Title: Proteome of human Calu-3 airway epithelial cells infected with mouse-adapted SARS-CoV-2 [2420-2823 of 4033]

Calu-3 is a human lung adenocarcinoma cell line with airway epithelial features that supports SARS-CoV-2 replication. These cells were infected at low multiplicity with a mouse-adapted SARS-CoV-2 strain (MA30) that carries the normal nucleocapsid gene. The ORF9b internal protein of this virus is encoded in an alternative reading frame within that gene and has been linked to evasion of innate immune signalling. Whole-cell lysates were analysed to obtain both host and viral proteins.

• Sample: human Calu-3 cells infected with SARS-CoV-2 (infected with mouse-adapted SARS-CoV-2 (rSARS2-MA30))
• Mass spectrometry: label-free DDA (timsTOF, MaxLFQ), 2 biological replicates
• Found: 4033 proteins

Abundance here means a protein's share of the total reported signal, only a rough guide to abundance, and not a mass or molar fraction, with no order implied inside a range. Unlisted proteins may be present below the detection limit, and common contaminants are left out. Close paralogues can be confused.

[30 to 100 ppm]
Acetoacetyl-CoA synthetase (AACS); L-aminoadipate-semialdehyde dehydrogenase-phosphopantetheinyl transferase (AASDHPPT); Protein AATF (AATF); Multidrug resistance-associated protein 1 (ABCC1); Palmitoyl-protein thioesterase ABHD10, mitochondrial (ABHD10); Actin-binding LIM protein 1 (ABLIM1); Short/branched chain specific acyl-CoA dehydrogenase, mitochondrial (ACADSB); Arf-GAP domain and FG repeat-containing protein 2 (AGFG2); 1-acyl-sn-glycerol-3-phosphate acyltransferase epsilon (AGPAT5); Protein ELYS (AHCTF1); RAC-beta serine/threonine-protein kinase (AKT2); Delta-aminolevulinic acid dehydratase (ALAD); Methylmalonate-semialdehyde/malonate-semialdehyde dehydrogenase [acylating], mitochondrial (ALDH6A1); Chitobiosyldiphosphodolichol beta-mannosyltransferase (ALG1); Dol-P-Glc:Glc(2)Man(9)GlcNAc(2)-PP-Dol alpha-1,2-glucosyltransferase (ALG10); Alpha-1,3/1,6-mannosyltransferase ALG2 (ALG2); RNA demethylase ALKBH5 (ALKBH5); Ankyrin repeat and LEM domain-containing protein 2 (ANKLE2); AP-1 complex subunit gamma-like 2 (AP1G2); Amyloid beta precursor like protein 2 (APLP2); MICOS complex subunit MIC26 (APOO); Serine/threonine-protein kinase A-Raf (ARAF); Brefeldin A-inhibited guanine nucleotide-exchange protein 2 (ARFGEF2); Rho GDP-dissociation inhibitor 2 (ARHGDIB); Rho guanine nucleotide exchange factor 2 (ARHGEF2).
Rho guanine nucleotide exchange factor 28 (ARHGEF28); E3 ubiquitin-protein ligase ARIH1 (ARIH1); Armadillo repeat-containing protein 10 (ARMC10); Armadillo repeat-containing protein 8 (ARMC8); Activating signal cointegrator 1 complex subunit 1 (ASCC1); Asparagine synthetase [glutamine-hydrolyzing] (ASNS); Autophagy-related protein 9A (ATG9A); Sodium/potassium-transporting ATPase subunit beta-3 (ATP1B3); V-type proton ATPase subunit d 1 (ATP6V0D1); V-type proton ATPase subunit D (ATP6V1D); Probable phospholipid-transporting ATPase IIA (ATP9A); Ataxin-2 (ATXN2); Late secretory pathway protein AVL9 homolog (AVL9); Beta-1,3-glucosyltransferase (B3GLCT); BRISC and BRCA1-A complex member 2 (BABAM2); Breast cancer anti-estrogen resistance protein 1 (BCAR1); Branched-chain alpha-ketoacid dehydrogenase kinase (BCKDK); Ribosome biogenesis protein BMS1 homolog (BMS1); Lys-63-specific deubiquitinase BRCC36 (BRCC3); Basigin (BSG); UPF0696 protein C11orf68 (C11orf68); Caspase-7 (CASP7); Cell division cycle and apoptosis regulator protein 1 (CCAR1); CD276 antigen (CD276); HLA class II histocompatibility antigen gamma chain (CD74).
CCAAT/enhancer-binding protein zeta (CEBPZ); Cell surface hyaluronidase CEMIP2 (CEMIP2); Centrosomal protein of 170 kDa (CEP170); Cingulin (CGN); Choline dehydrogenase, mitochondrial (CHDH); Calcium homeostasis endoplasmic reticulum protein (CHERP); Chitinase domain-containing protein 1 (CHID1); Charged multivesicular body protein 5 (CHMP5); Probable cytosolic iron-sulfur protein assembly protein CIAO1 (CIAO1); Lipid scramblase CLPTM1L (CLPTM1L); CCHC-type zinc finger nucleic acid binding protein (CNBP); CCR4-NOT transcription complex subunit 10 (CNOT10); Collagen alpha-1(XVIII) chain (COL18A1); COP9 signalosome complex subunit 7a (COPS7A); 2-methoxy-6-polyprenyl-1,4-benzoquinol methylase, mitochondrial (COQ5); Ubiquinone biosynthesis monooxygenase COQ6, mitochondrial (COQ6); Atypical kinase COQ8B, mitochondrial (COQ8B); Cleavage and polyadenylation specificity factor subunit 2 (CPSF2); RNA polymerase-associated protein CTR9 homolog (CTR9); NADH-cytochrome b5 reductase 2 (CYB5R2); Dystroglycan 1 (DAG1); Lariat debranching enzyme (DBR1); DDB1- and CUL4-associated factor 1 (DCAF1); Discoidin, CUB and LCCL domain-containing protein 2 (DCBLD2); Dynactin subunit 6 (DCTN6).
Epithelial discoidin domain-containing receptor 1 (DDR1); Probable ATP-dependent RNA helicase DDX23 (DDX23); ATP-dependent RNA helicase DDX42 (DDX42); Probable ATP-dependent RNA helicase DDX47 (DDX47); DNA fragmentation factor subunit alpha (DFFA); Diacylglycerol O-acyltransferase 1 (DGAT1); Protein diaphanous homolog 2 (DIAPH2); Disco-interacting protein 2 homolog B (DIP2B); Exosome complex exonuclease RRP44 (DIS3); Disks large-associated protein 4 (DLGAP4); Dynamin-binding protein (DNMBP); Dedicator of cytokinesis protein 5 (DOCK5); Dipeptidyl peptidase 9 (DPP9); Developmentally-regulated GTP-binding protein 2 (DRG2); Nondiscriminating glutamyl-tRNA synthetase EARS2, mitochondrial (EARS2); Protein ECT2 (ECT2); Protein EFR3 homolog A (EFR3A); EH domain-binding protein 1 (EHBP1); EH domain-containing protein 2 (EHD2); EARP and GARP complex-interacting protein 1 (EIPR1); Very long chain fatty acid elongase 1 (ELOVL1); Endonuclease domain-containing 1 protein (ENDOD1); General transcription and DNA repair factor IIH helicase subunit XPD (ERCC2); 3'-5' exoribonuclease 1 (ERI1); Transcription factor ETV6 (ETV6).
Envoplakin (EVPL); Exocyst complex component 2 (EXOC2); Exocyst complex component 3 (EXOC3); Exocyst complex component 7 (EXOC7); Exocyst complex component 8 (EXOC8); Exosome complex component 10 (EXOSC10); Exosome complex component RRP43 (EXOSC8); FAS-associated death domain protein (FADD); Protein FAM98A (FAM98A); F-box/LRR-repeat protein 18 (FBXL18); Fermitin family homolog 1 (FERMT1); Fermitin family homolog 2 (FERMT2); FYVE, RhoGEF and PH domain-containing protein 4 (FGD4); FAD synthase (FLAD1); Fragile X messenger ribonucleoprotein 1 (FMR1); Alpha-ketoglutarate-dependent dioxygenase FTO (FTO); pre-rRNA 2'-O-ribose RNA methyltransferase FTSJ3 (FTSJ3); Plasma alpha-L-fucosidase (FUCA2); Alpha-(1,6)-fucosyltransferase (FUT8); Gamma-aminobutyric acid receptor subunit pi (GABRP); H/ACA ribonucleoprotein complex subunit 1 (GAR1); Guanylate-binding protein 2 (GBP2); Glutamate--cysteine ligase catalytic subunit (GCLC); Vitamin K-dependent gamma-carboxylase (GGCX); GRB10-interacting GYF protein 2 (GIGYF2).
Cytokine-like nuclear factor N-PAC (GLYR1); Guanine nucleotide-binding protein G(i) subunit alpha-1 (GNAI1); Golgin subfamily A member 3 (GOLGA3); Gephyrin (GPHN); Protein GPR107 (GPR107); Glycogen synthase kinase-3 alpha (GSK3A); Maleylacetoacetate isomerase (GSTZ1); General transcription factor IIF subunit 2 (GTF2F2); Beta-glucuronidase (GUSB); Histone deacetylase 2 (HDAC2); Histone deacetylase 3 (HDAC3); Haloacid dehalogenase-like hydrolase domain-containing protein 3 (HDHD3); HEAT repeat-containing protein 5B (HEATR5B); Homogentisate 1,2-dioxygenase (HGD); Porphobilinogen deaminase (HMBS); Abasic site processing protein HMCES (HMCES); Heterogeneous nuclear ribonucleoprotein L-like (HNRNPLL); Heat shock 70 kDa protein 4L (HSPA4L); Isoamyl acetate-hydrolyzing esterase 1 homolog (IAH1); Iron-sulfur cluster assembly factor IBA57, mitochondrial (IBA57); Protein-S-isoprenylcysteine O-methyltransferase (ICMT); Interferon-induced protein with tetratricopeptide repeats 5 (IFIT5); Inositol polyphosphate 1-phosphatase (INPP1); Integrator complex subunit 3 (INTS3); Interleukin-1 receptor-associated kinase 1 (IRAK1).
Immunity-related GTPase family Q protein (IRGQ); E3 ubiquitin-protein ligase Itchy homolog (ITCH); Integrin beta-5 (ITGB5); Isovaleryl-CoA dehydrogenase, mitochondrial (IVD); Protein IWS1 homolog (IWS1); Protein jagged-1 (JAG1); Intermediate conductance calcium-activated potassium channel protein 4 (KCNN4); Lysine-specific demethylase 3B (KDM3B); Kinetochore-associated protein 1 (KNTC1); Ragulator complex protein LAMTOR1 (LAMTOR1); LanC-like protein 2 (LANCL2); LEM domain-containing protein 2 (LEMD2); LIM and senescent cell antigen-like-containing domain protein 1 (LIMS1); Volume-regulated anion channel subunit LRRC8A (LRRC8A); Leucine-rich repeat and WD repeat-containing protein 1 (LRWD1); Luc7-like protein 3 (LUC7L3); m-AAA protease-interacting protein 1, mitochondrial (MAIP1); Protein MAK16 homolog (MAK16); Alpha-mannosidase 2C1 (MAN2C1); Mitogen-activated protein kinase 14 (MAPK14); Mitogen-activated protein kinase 9 (MAPK9); Serine/threonine-protein kinase MARK2 (MARK2); Methyl-CpG-binding domain protein 2 (MBD2); Malonyl-CoA-acyl carrier protein transacylase, mitochondrial (MCAT); MTOR-associated protein MEAK7 (MEAK7).
Probable maltase-glucoamylase 2 (MGAM2); Mixed lineage kinase domain-like protein (MLKL); Methylmalonyl-CoA mutase, mitochondrial (MMUT); Adenylyltransferase and sulfurtransferase MOCS3 (MOCS3); Protein MON2 homolog (MON2); Mitochondrial pyruvate carrier 1 (MPC1); Mannose-P-dolichol utilization defect 1 protein (MPDU1); U3 small nucleolar ribonucleoprotein protein MPP10 (MPHOSPH10); Large ribosomal subunit protein uL13m (MRPL13); Large ribosomal subunit protein uL15m (MRPL15); Large ribosomal subunit protein bL17m (MRPL17); Large ribosomal subunit protein uL23m (MRPL23); Large ribosomal subunit protein bL27m (MRPL27); Large ribosomal subunit protein mL37 (MRPL37); Large ribosomal subunit protein mL49 (MRPL49); Small ribosomal subunit protein uS10m (MRPS10); Small ribosomal subunit protein uS2m (MRPS2); Small ribosomal subunit protein mS22 (MRPS22); Small ribosomal subunit protein mS25 (MRPS25); Small ribosomal subunit protein mS27 (MRPS27); Small ribosomal subunit protein uS5m (MRPS5); RNA-binding protein Musashi homolog 2 (MSI2); NADH-ubiquinone oxidoreductase chain 4 (MT-ND4); Mitochondrial fission process protein 1 (MTFP1); Translation initiation factor IF-2, mitochondrial (MTIF2).
Microtubule-associated tumor suppressor 1 (MTUS1); Unconventional myosin-Vc (MYO5C); N-alpha-acetyltransferase 10 (NAA10); N-alpha-acetyltransferase 25, NatB auxiliary subunit (NAA25); NEDD8-activating enzyme E1 regulatory subunit (NAE1); Neurochondrin (NCDN); Nuclear receptor coactivator 5 (NCOA5); NADH dehydrogenase [ubiquinone] 1 alpha subcomplex subunit 12 (NDUFA12); NADH dehydrogenase [ubiquinone] 1 beta subcomplex subunit 4 (NDUFB4); NADH dehydrogenase [ubiquinone] 1 beta subcomplex subunit 5, mitochondrial (NDUFB5); NADH dehydrogenase [ubiquinone] iron-sulfur protein 7, mitochondrial (NDUFS7); NADH dehydrogenase [ubiquinone] flavoprotein 1, mitochondrial (NDUFV1); E3 ubiquitin-protein ligase NEDD4 (NEDD4); Serine/threonine-protein kinase Nek9 (NEK9); Negative elongation factor B (NELFB); Negative elongation factor C/D (NELFCD); NHS-like protein 3 (NHSL3); Notchless protein homolog 1 (NLE1); Neurolysin, mitochondrial (NLN); Nucleoside diphosphate kinase 3 (NME3); Nucleolar complex protein 3 homolog (NOC3L); NPC intracellular cholesterol transporter 1 (NPC1); 5'(3')-deoxyribonucleotidase, cytosolic type (NT5C); 5'-nucleotidase domain-containing protein 2 (NT5DC2); 5'-nucleotidase (NT5E).
Acyl-coenzyme A diphosphatase NUDT19 (NUDT19); ADP-ribose pyrophosphatase, mitochondrial (NUDT9); Nucleoporin NUP188 (NUP188); Nucleoporin Nup43 (NUP43); Nuclear pore complex protein Nup50 (NUP50); Protein O-GlcNAcase (OGA); Opioid growth factor receptor (OGFR); Origin recognition complex subunit 3 (ORC3); Oxysterol-binding protein-related protein 10 (OSBPL10); Oxysterol-binding protein-related protein 9 (OSBPL9); Polyadenylate-binding protein 2 (PABPN1); Protein kinase C and casein kinase substrate in neurons protein 3 (PACSIN3); RNA polymerase II-associated factor 1 homolog (PAF1); p21-activated protein kinase-interacting protein 1 (PAK1IP1); Poly(A)-specific ribonuclease PARN (PARN); Protein mono-ADP-ribosyltransferase PARP4 (PARP4); Choline-phosphate cytidylyltransferase A (PCYT1A); 2',5'-phosphodiesterase 12 (PDE12); Sister chromatid cohesion protein PDS5 homolog A (PDS5A); Sister chromatid cohesion protein PDS5 homolog B (PDS5B); Plasmanylethanolamine desaturase 1 (PEDS1); Serine/threonine-protein phosphatase PGAM5, mitochondrial (PGAM5); Pyroglutamyl-peptidase 1 (PGPEP1); PH-interacting protein (PHIP); Phosphatidylinositol 4-kinase alpha (PI4KA).
Phosphoinositide 3-kinase regulatory subunit 4 (PIK3R4); Plakophilin-4 (PKP4); Putative phospholipase B-like 2 (PLBD2); Pleckstrin homology domain-containing family A member 5 (PLEKHA5); Plasminogen receptor (KT) (PLGRKT); Mitochondrial-processing peptidase subunit alpha (PMPCA); Protein POF1B (POF1B); DNA-directed RNA polymerases I and III subunit RPAC1 (POLR1C); Protein phosphatase 1A (PPM1A); Protein phosphatase 1G (PPM1G); Protein phosphatase 1 regulatory subunit 14B (PPP1R14B); Serine/threonine-protein phosphatase 2A 56 kDa regulatory subunit epsilon isoform (PPP2R5E); Serine/threonine-protein phosphatase 4 regulatory subunit 1 (PPP4R1); Serine/threonine-protein phosphatase 4 regulatory subunit 3A (PPP4R3A); Guanine nucleotide-exchange factor SEC12 (PREB); Serine/threonine-protein kinase D2 (PRKD2); Prominin-1 (PROM1); U4/U6 small nuclear ribonucleoprotein Prp3 (PRPF3); Protein PRRC2A (PRRC2A); Protein PRRC2C (PRRC2C); Prosaposin (PSAP); Proteasome assembly chaperone 4 (PSMG4); Prothymosin alpha (PTMA); Tyrosine-protein phosphatase non-receptor type 12 (PTPN12); Tyrosine-protein phosphatase non-receptor type 23 (PTPN23).
Tyrosine-protein phosphatase non-receptor type 6 (PTPN6); Receptor-type tyrosine-protein phosphatase kappa (PTPRK); Periodic tryptophan protein 1 homolog (PWP1); Apoptosis-associated speck-like protein containing a CARD (PYCARD); Uncharacterized protein FLJ45252 (Q6ZSR9); Queuosine 5'-phosphate N-glycosylase/hydrolase (QNG1); Rab11 family-interacting protein 1 (RAB11FIP1); Ras-related protein Ral-B (RALB); Ras-associated and pleckstrin homology domains-containing protein 1 (RAPH1); Retinoic acid receptor responder protein 1 (RARRES1); RasGAP-activating-like protein 1 (RASAL1); Ribonucleoprotein PTB-binding 1 (RAVER1); Retinoblastoma-associated protein (RB1); RNA-binding protein 15 (RBM15); Pre-mRNA-splicing factor RBM22 (RBM22); RNA 3'-terminal phosphate cyclase-like protein (RCL1); Reticulocalbin-2 (RCN2); Retinol dehydrogenase 14 (RDH14); Receptor expression-enhancing protein 6 (REEP6); Oligoribonuclease, mitochondrial (REXO2); Telomere-associated protein RIF1 (RIF1); Antiviral innate immune response receptor RIG-I (RIGI); E3 ubiquitin-protein ligase RING1 (RING1); E3 ubiquitin-protein ligase BRE1A (RNF20); mRNA cap guanine-N(7) methyltransferase (RNMT).
Replication protein A 32 kDa subunit (RPA2); Ribosomal protein eL42-like (RPL36AL); Ribonuclease P protein subunit p40 (RPP40); Ras-related GTP-binding protein A (RRAGA); Ras-related GTP-binding protein C (RRAGC); Protein SAAL1 (SAAL1); Protein Smaug homolog 2 (SAMD4B); Scavenger receptor class B member 1 (SCARB1); SCY1-like protein 2 (SCYL2); SEC23-interacting protein (SEC23IP); Protein transport protein Sec24D (SEC24D); Selenide, water dikinase 2 (SEPHS2); Single Ig IL-1-related receptor (SIGIRR); Monocarboxylate transporter 1 (SLC16A1); Long-chain fatty acid transport protein 1 (SLC27A1); Sodium-coupled neutral amino acid symporter 2 (SLC38A2); Zinc transporter SLC39A7 (SLC39A7); Sodium bicarbonate cotransporter 3 (SLC4A7); SAFB-like transcription modulator (SLTM); Mothers against decapentaplegic homolog 4 (SMAD4); SWI/SNF-related matrix-associated actin-dependent regulator of chromatin subfamily A member 2 (SMARCA2); Nonsense-mediated mRNA decay factor SMG9 (SMG9); Sphingomyelin phosphodiesterase 4 (SMPD4); Sorting nexin-27 (SNX27); Sorting nexin-3 (SNX3).
Sorting nexin-33 (SNX33); Sorting nexin-8 (SNX8); Maspardin (SPG21); Suppressor of tumorigenicity 14 protein (ST14); CMP-N-acetylneuraminate-beta-galactosamide-alpha-2,3-sialyltransferase 1 (ST3GAL1); Cohesin subunit SA-2 (STAG2); STAM-binding protein (STAMBP); Serine/threonine-protein kinase 24 (STK24); Stomatin (STOM); Striatin-4 (STRN4); Small ubiquitin-related modifier 1 (SUMO1); Synaptophysin-like protein 1 (SYPL1); Antigen peptide transporter 1 (TAP1); Antigen peptide transporter 2 (TAP2); Deoxyribonuclease TATDN1 (TATDN1); TBC1 domain family member 17 (TBC1D17); Tubulin-specific chaperone D (TBCD); Thromboxane-A synthase (TBXAS1); Telomere length regulation protein TEL2 homolog (TELO2); Testis-expressed protein 10 (TEX10); THO complex subunit 6 (THOC6); Mitochondrial import inner membrane translocase subunit Tim23 (TIMM23); Transmembrane protein 245 (TMEM245); Thioredoxin-related transmembrane protein 4 (TMX4); Tensin-3 (TNS3).
Torsin-1A (TOR1A); Trafficking protein particle complex subunit 1 (TRAPPC1); E3 ubiquitin-protein ligase TRIP12 (TRIP12); tRNA (guanine(27)-N(2))-dimethyltransferase (TRMT1L); tRNA (guanine(37)-N(1))-methyltransferase (TRMT5); tRNA (adenine(58)-N(1))-methyltransferase non-catalytic subunit TRM6 (TRMT6); tRNA (adenine(58)-N(1))-methyltransferase catalytic subunit TRMT61A (TRMT61A); Pre-rRNA-processing protein TSR1 homolog (TSR1); Thiosulfate:glutathione sulfurtransferase (TSTD1); Tetratricopeptide repeat protein 27 (TTC27); Tetratricopeptide repeat protein 9C (TTC9C); TELO2-interacting protein 1 homolog (TTI1); Thioredoxin, mitochondrial (TXN2); Uveal autoantigen with coiled-coil domains and ankyrin repeats (UACA); Ubiquitin-conjugating enzyme E2 C (UBE2C); Ubiquitin-conjugating enzyme E2 G2 (UBE2G2); Ubiquitin conjugation factor E4 A (UBE4A); Ubiquitin conjugation factor E4 B (UBE4B); Ubiquitin domain-containing protein UBFD1 (UBFD1); Nucleolar transcription factor 1 (UBTF); UBX domain-containing protein 7 (UBXN7); Ubiquitin-fold modifier-conjugating enzyme 1 (UFC1); 2-hydroxyacylsphingosine 1-beta-galactosyltransferase (UGT8); Protein unc-119 homolog B (UNC119B); Protein unc-93 homolog B1 (UNC93B1).
Uracil phosphoribosyltransferase homolog (UPRT); Ubiquitin carboxyl-terminal hydrolase 15 (USP15); Ubiquitin carboxyl-terminal hydrolase 47 (USP47); U3 small nucleolar RNA-associated protein 14 homolog A (UTP14A); U3 small nucleolar RNA-associated protein 15 homolog (UTP15); Guanine nucleotide exchange factor VAV2 (VAV2); Spermatogenesis-defective protein 39 homolog (VIPAS39); Vacuolar protein sorting-associated protein 45 (VPS45); Vacuolar protein sorting-associated protein 4A (VPS4A); Syndetin (VPS50); Vacuolar protein sorting-associated protein 52 homolog (VPS52); Vacuolar protein sorting-associated protein 53 homolog (VPS53); Serine/threonine-protein kinase VRK1 (VRK1); Actin-binding protein WASF2 (WASF2); Actin nucleation-promoting factor WASL (WASL); WW domain-binding protein 11 (WBP11); WD repeat and FYVE domain-containing protein 1 (WDFY1); WD repeat-containing protein 44 (WDR44); WD repeat domain phosphoinositide-interacting protein 3 (WDR45B); WD repeat-containing protein 5 (WDR5); WD repeat-containing protein 70 (WDR70); ATPase WRNIP1 (WRNIP1); E3 ubiquitin-protein ligase XIAP (XIAP); Zinc finger CCCH domain-containing protein 14 (ZC3H14); Zinc finger CCCH domain-containing protein 4 (ZC3H4).
Zinc finger CCCH-type antiviral protein 1 (ZC3HAV1); Zinc finger protein-like 1 (ZFPL1); Zinc finger RNA-binding protein (ZFR); Zinc-regulated GTPase metalloprotein activator 1A (ZNG1A).